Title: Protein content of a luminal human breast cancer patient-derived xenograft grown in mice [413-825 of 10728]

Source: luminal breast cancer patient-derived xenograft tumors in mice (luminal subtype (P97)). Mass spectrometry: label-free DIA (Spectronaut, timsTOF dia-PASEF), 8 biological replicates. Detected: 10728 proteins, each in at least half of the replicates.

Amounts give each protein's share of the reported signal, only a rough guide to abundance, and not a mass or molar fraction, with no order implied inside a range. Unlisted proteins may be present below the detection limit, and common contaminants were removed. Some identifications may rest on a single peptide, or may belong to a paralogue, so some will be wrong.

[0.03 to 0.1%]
• AARS1 [P49588]
• ABHD14B [Q96IU4]
• ABRACL [Q9P1F3]
• ACAA1 [P09110]
• ACAT2 [Q9BWD1]
• ACBD3 [Q9H3P7]
• ACLY [P53396]
• ADK [P55263]
• ADRM1 [Q16186]
• ADSS2 [P30520]
• AHCY [P23526]
• Ahsg [P29699] from Mus musculus
• AIMP1 [Q12904]
• AKR7A2 [O43488]
• ALDH18A1 [P54886]
• ANP32B [Q92688]
• ANXA1 [P04083]
• Anxa3 [O35639] from Mus musculus
• ANXA4 [P09525]
• Anxa5 [P48036] from Mus musculus
• Anxa6 [P14824] from Mus musculus
• AP1B1 [Q10567]
• AP2A1 [O95782]
• Apoa4 [P06728] from Mus musculus
• ARHGAP1 [Q07960]
• ARHGDIA [P52565]
• ARPC3 [O15145]
• ARPC5 [O15511]
• Arpc5l [Q9D898] from Mus musculus
• ATL3 [Q6DD88]
• ATP1A1 [P05023]
• ATP1B1 [P05026]
• ATP2A2 [P16615]
• Atp5f1b [P56480] from Mus musculus
• ATP5MF [P56134]
• ATP5PF [P18859]
• Atp5po [Q9DB20] from Mus musculus
• ATP6V1B2 [P21281]
• ATP6V1C1 [P21283]
• BLVRA [P53004]
• Ca3 [P16015] from Mus musculus
• CACYBP [Q9HB71]
• CAD [P27708]
• CANX [P27824]
• CAPNS1 [P04632]
• CAPRIN1 [Q14444]
• CAPS [Q13938]
• CAST [P20810]
• CAT [P04040]
• CD2AP [Q9Y5K6]
• Cfl1 [P18760] from Mus musculus
• CIRBP [Q14011]
• CKB [P12277]
• CLPB [Q9H078]
• CLTA [P09496]
• CMBL [Q96DG6]
• CMPK1 [P30085]
• CNPY2 [Q9Y2B0]
• COMT [P21964]
• COPB2 [P35606]
• COPG1 [Q9Y678]
• COPG2 [Q9UBF2]
• CORO1B [Q9BR76]
• Cotl1 [Q9CQI6] from Mus musculus
• CPNE3 [O75131]
• CRABP2 [P29373]
• CRAT [P43155]
• Crip2 [Q9DCT8] from Mus musculus
• CTPS1 [P17812]
• Ctsd [P18242] from Mus musculus
• DBN1 [Q16643]
• DCPS [Q96C86]
• DDX1 [Q92499]
• DDX21 [Q9NR30]
• Ddx6 [P54823] from Mus musculus
• DLD [P09622]
• DNAJB1 [P25685]
• DYNC1H1 [Q14204]
• Echs1 [Q8BH95] from Mus musculus
• EEF1E1 [O43324]
• EIF2AK2 [P19525]
• EIF2S2 [P20042]
• EIF3B [P55884]
• EIF3CL/EIF3C [B5ME19]
• EIF3F [O00303]
• EIF3G [O75821]
• EIF3I [Q13347]
• Eif4a3 [Q91VC3] from Mus musculus
• EIF4G1 [Q04637]
• EIF4H [Q15056]
• EIF6 [P56537]
• ERLIN2 [O94905]
• ESD [P10768]
• ESYT1 [Q9BSJ8]
• Etfb [Q9DCW4] from Mus musculus
• ETFB [P38117]
• EZR [P15311]
• Fabp4 [P04117] from Mus musculus
• FARSA [Q9Y285]
• Fbln2 [P37889] from Mus musculus
• FKBP3 [Q00688]
• FLNC [Q14315]
• G3bp1 [P97855] from Mus musculus
• GANAB [Q14697]
• GCN1 [Q92616]
• Gdi2 [Q61598] from Mus musculus
• GET3 [O43681]
• GFPT1 [Q06210]
• GLOD4 [Q9HC38]
• GMPS [P49915]
• GORASP2 [Q9H8Y8]
• Gpx3 [P46412] from Mus musculus
• Gsn [P13020] from Mus musculus
• Gspt1 [Q8R050] from Mus musculus
• H1-4 [P10412]
• H2ac21 [Q64522] from Mus musculus
• HACD3 [Q9P035]
• HADH [Q16836]
• Hadha [Q8BMS1] from Mus musculus
• HEATR6 [Q6AI08]
• HEBP2 [Q9Y5Z4]
• HK1 [P19367]
• HMGB2 [P26583]
• HNRNPA0 [Q13151]
• HNRNPF [P52597]
• HNRNPH3 [P31942]
• HNRNPL [P14866]
• Hp [Q61646] from Mus musculus
• HPRT1 [P00492]
• HSP90AA4P [Q58FG1]
• Hspa1b/Hspa1a [P17879] from Mus musculus
• Hspa4l [P48722] from Mus musculus
• HSPH1 [Q92598]
• IARS2 [Q9NSE4]
• IMMT [Q16891]
• IPO5 [O00410]
• IPO9 [Q96P70]
• ISG15 [P05161]
• ISOC1 [Q96CN7]
• IVD [P26440]
• JPT2 [Q9H910]
• KHSRP [Q92945]
• KPNB1 [Q14974]
• LAMP1 [P11279]
• LGALS3 [P17931]
• LTA4H [P09960]
• MAOB [P27338]
• MAP4 [P27816]
• MARS1 [P56192]
• Mcm3 [P25206] from Mus musculus
• MCM5 [P33992]
• Msn [P26041] from Mus musculus
• MTAP [Q13126]
• Mug1 [P28665] from Mus musculus
• NAGK [Q9UJ70]
• NARS1 [O43776]
• NAXE [Q8NCW5]
• NBPF15 [Q8N660]
• NDUFA13 [Q9P0J0]
• NDUFS1 [P28331]
• NDUFS8 [O00217]
• NDUFV2 [P19404]
• NHERF1 [O14745]
• OTUB1 [Q96FW1]
• P4hb [P09103] from Mus musculus
• PARK7 [Q99497]
• PAXX [Q9BUH6]
• PDCD6IP [Q8WUM4]
• PDHA1 [P08559]
• Pdia6 [Q922R8] from Mus musculus
• PGLS [O95336]
• PLIN3 [O60664]
• PNMT [P11086]
• PNP [P00491]
• PPA2 [Q9H2U2]
• Ppia [P17742] from Mus musculus
• PPP1CA [P62136]
• Prdx2 [Q61171] from Mus musculus
• Prelp [Q9JK53] from Mus musculus
• PRRC1 [Q96M27]
• PSMA4 [P25789]
• PSMB3 [P49720]
• PSMB4 [P28070]
• PSMD1 [Q99460]
• PSMD2 [Q13200]
• PSMD5 [Q16401]
• PSPC1 [Q8WXF1]
• PSPH [P78330]
• PTPA [Q15257]
• PYCARD [Q9ULZ3]
• Pygm [Q9WUB3] from Mus musculus
• Pzp [Q61838] from Mus musculus
• Rars1 [Q9D0I9] from Mus musculus
• RARS1 [P54136]
• RIDA [P52758]
• RMDN1 [Q96DB5]
• RNH1 [P13489]
• RPL13 [P26373]
• RPL13A [P40429]
• Rpl14 [Q9CR57] from Mus musculus
• RPL18A [Q02543]
• RPL27A [P46776]
• RPL36 [Q9Y3U8]
• RPN2 [P04844]
• RPS21 [P63220]
• RPS5 [P46782]
• RRBP1 [Q9P2E9]
• RTCB [Q9Y3I0]
• RTRAF [Q9Y224]
• RUVBL2 [Q9Y230]
• S100A16 [Q96FQ6]
• S100P [P25815]
• SCP2 [P22307]
• SEC23B [Q15437]
• SEC31A [O94979]
• SEPTIN7 [Q16181]
• SERBP1 [Q8NC51]
• Serpina1b [P22599] from Mus musculus
• Serpina3n [Q91WP6] from Mus musculus
• SF1 [Q15637]
• SF3B2 [Q13435]
• SLC25A1 [P53007]
• SLC25A3 [Q00325]
• SNCG [O76070]
• Sncg [Q9Z0F7] from Mus musculus
• SORD [Q00796]
• SPTAN1 [Q13813]
• SRP9 [P49458]
• Srsf4 [Q8VE97] from Mus musculus
• STARD10 [Q9Y365]
• STAT1 [P42224]
• STOML2 [Q9UJZ1]
• SUCLG2 [Q96I99]
• Tardbp [Q921F2] from Mus musculus
• TCEA1 [P23193]
• TFRC [P02786]
• Tln1 [P26039] from Mus musculus
• TOMM22 [Q9NS69]
• TPR [P12270]
• TPT1 [P13693]
• TTLL12 [Q14166]
• TXNL1 [O43396]
• TYMP [P19971]
• Ubqln1 [Q8R317] from Mus musculus
• UCHL3 [P15374]
• USP7 [Q93009]
• VAPA [Q9P0L0]
• VARS1 [P26640]
• VAT1 [Q99536]
• WARS1 [P23381]
• YWHAH [Q04917]

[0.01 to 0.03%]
• ABCD3 [P28288] from Homo sapiens
• Acaa1b [Q8VCH0] from Mus musculus
• ACADSB [P45954] from Homo sapiens
• ACOT1 [Q86TX2] from Homo sapiens
• ACOT13 [Q9NPJ3] from Homo sapiens
• Adh5 [P28474] from Mus musculus
• AK1 [P00568] from Homo sapiens
• ANXA7 [P20073] from Homo sapiens
• ARFIP1 [P53367] from Homo sapiens
• ARL3 [P36405] from Homo sapiens
• ARL6IP5 [O75915] from Homo sapiens
• ASNS [P08243] from Homo sapiens
• ATAD3A [Q9NVI7] from Homo sapiens
• ATP6V1A [P38606] from Homo sapiens
• Atp6v1a [P50516] from Mus musculus
• ATP6V1G1 [O75348] from Homo sapiens
• BPNT1 [O95861] from Homo sapiens
• BST2 [Q10589] from Homo sapiens
• BTF3 [P20290] from Homo sapiens
• CALD1 [Q05682] from Homo sapiens
• Calr [P14211] from Mus musculus
• CALU [O43852] from Homo sapiens
• Capg [P24452] from Mus musculus
• Cbr1 [P48758] from Mus musculus
• CCDC124 [Q96CT7] from Homo sapiens
• Cdkn1b [P46414] from Mus musculus
• CNN3 [Q15417] from Homo sapiens
• Col1a1 [P11087] from Mus musculus
• Comt [O88587] from Mus musculus
• COPE [O14579] from Homo sapiens
• COX4I1 [P13073] from Homo sapiens
• COX5A [P20674] from Homo sapiens
• CPNE1 [Q99829] from Homo sapiens
• CRKL [P46109] from Homo sapiens
• CSE1L [P55060] from Homo sapiens
• CTNND1 [O60716] from Homo sapiens
• CTPS2 [Q9NRF8] from Homo sapiens
• DBNL [Q9UJU6] from Homo sapiens
• Dcn [P28654] from Mus musculus
• DDB1 [Q16531] from Homo sapiens
• DDOST [P39656] from Homo sapiens
• DEK [P35659] from Homo sapiens
• DKC1 [O60832] from Homo sapiens
• DLAT [P10515] from Homo sapiens
• DLST [P36957] from Homo sapiens
• DNPEP [Q9ULA0] from Homo sapiens
• DPP7 [Q9UHL4] from Homo sapiens
• DPYSL2 [Q16555] from Homo sapiens
• Dpysl3 [Q62188] from Mus musculus
• DSP [P15924] from Homo sapiens
• Eef2 [P58252] from Mus musculus
• EIF1 [P41567] from Homo sapiens
• EIF3D [O15371] from Homo sapiens
• EIF3H [O15372] from Homo sapiens
• EIF3L [Q9Y262] from Homo sapiens
• EIF4B [P23588] from Homo sapiens
• EIF5 [P55010] from Homo sapiens
• Elob [P62869] from Mus musculus
• EPPK1 [P58107] from Homo sapiens
• ERGIC1 [Q969X5] from Homo sapiens
• ERP44 [Q9BS26] from Homo sapiens
• ESRP1 [Q6NXG1] from Homo sapiens
• FARSB [Q9NSD9] from Homo sapiens
• FBP2 [O00757] from Homo sapiens
• Flna [Q8BTM8] from Mus musculus
• G3BP2 [Q9UN86] from Homo sapiens
• GNPNAT1 [Q96EK6] from Homo sapiens
• GOT2 [P00505] from Homo sapiens
• GRPEL1 [Q9HAV7] from Homo sapiens
• HIBADH [P31937] from Homo sapiens
• HIBCH [Q6NVY1] from Homo sapiens
• HINT2 [Q9BX68] from Homo sapiens
• Hk2 [O08528] from Mus musculus
• HMGB3 [O15347] from Homo sapiens
• Hsph1 [Q61699] from Mus musculus
• IDI1 [Q13907] from Homo sapiens
• IPO4 [Q8TEX9] from Homo sapiens
• ITPA [Q9BY32] from Homo sapiens
• KARS1 [Q15046] from Homo sapiens
• Kng1 [O08677] from Mus musculus
• Krt18 [P05784] from Mus musculus
• LAMP2 [P13473] from Homo sapiens
• LARS1 [Q9P2J5] from Homo sapiens
• LONP1 [P36776] from Homo sapiens
• LRRC59 [Q96AG4] from Homo sapiens
• MAL2 [Q969L2] from Homo sapiens
• MAT2B [Q9NZL9] from Homo sapiens
• MCM4 [P33991] from Homo sapiens
• MCM7 [P33993] from Homo sapiens
• MCTS1 [Q9ULC4] from Homo sapiens
• MRPL12 [P52815] from Homo sapiens
• NAPRT [Q6XQN6] from Homo sapiens
• NDRG1 [Q92597] from Homo sapiens
• NDUFA5 [Q16718] from Homo sapiens
• NIT2 [Q9NQR4] from Homo sapiens
• NOP56 [O00567] from Homo sapiens
• NOP58 [Q9Y2X3] from Homo sapiens
• NSFL1C [Q9UNZ2] from Homo sapiens
• Nudc [O35685] from Mus musculus
• NUDC [Q9Y266] from Homo sapiens
• NUDT21 [O43809] from Homo sapiens
• NUMA1 [Q14980] from Homo sapiens
• PAK2 [Q13177] from Homo sapiens
• PDIA4 [P13667] from Homo sapiens
• Pdlim1 [O70400] from Mus musculus
• Pdlim5 [Q8CI51] from Mus musculus
• PDXK [O00764] from Homo sapiens
• Pdxk [Q8K183] from Mus musculus
• PFKL [P17858] from Homo sapiens
• PKP3 [Q9Y446] from Homo sapiens
• Plec [Q9QXS1] from Mus musculus
• PLPBP [O94903] from Homo sapiens
• POTEF [A5A3E0] from Homo sapiens
• Ppib [P24369] from Mus musculus
• Prdx1 [P35700] from Mus musculus
• Prdx5 [P99029] from Mus musculus
• Prkar1a [Q9DBC7] from Mus musculus
• PRPF19 [Q9UMS4] from Homo sapiens
• Psma3 [O70435] from Mus musculus
• PSMB5 [P28074] from Homo sapiens
• PSMC4 [P43686] from Homo sapiens
• Psmd4 [O35226] from Mus musculus
• PYGB [P11216] from Homo sapiens
• QARS1 [P47897] from Homo sapiens
• RAB6A [P20340] from Homo sapiens
• RBM14 [Q96PK6] from Homo sapiens
• REEP5 [Q00765] from Homo sapiens
• RNPEP [Q9H4A4] from Homo sapiens
• RO60 [P10155] from Homo sapiens
• RSU1 [Q15404] from Homo sapiens
• RTN4 [Q9NQC3] from Homo sapiens
• S100a10 [P08207] from Mus musculus
• SCFD1 [Q8WVM8] from Homo sapiens
• SDHB [P21912] from Homo sapiens
• SEC24C [P53992] from Homo sapiens
• SEC24D [O94855] from Homo sapiens
• SEPHS1 [P49903] from Homo sapiens
• SEPTIN11 [Q9NVA2] from Homo sapiens
• SF3B3 [Q15393] from Homo sapiens
• SNRPA1 [P09661] from Homo sapiens
• SNX1 [Q13596] from Homo sapiens
• SOD2 [P04179] from Homo sapiens
• SPR [P35270] from Homo sapiens
• SRI [P30626] from Homo sapiens
• SRRM2 [Q9UQ35] from Homo sapiens
• SRSF9 [Q13242] from Homo sapiens
• SSBP1 [Q04837] from Homo sapiens
• SSR4 [P51571] from Homo sapiens
• STRAP [Q9Y3F4] from Homo sapiens
• TARS3 [A2RTX5] from Homo sapiens
• THEM6 [Q8WUY1] from Homo sapiens
• Tkt [P40142] from Mus musculus
• TPD52L1 [Q16890] from Homo sapiens
• Tpi1 [P17751] from Mus musculus
• TST [Q16762] from Homo sapiens
• TXNDC17 [Q9BRA2] from Homo sapiens
• UGP2 [Q16851] from Homo sapiens
• USO1 [O60763] from Homo sapiens
• VPS35 [Q96QK1] from Homo sapiens
• VTA1 [Q9NP79] from Homo sapiens
• Vtn [P29788] from Mus musculus
• Wdr1 [O88342] from Mus musculus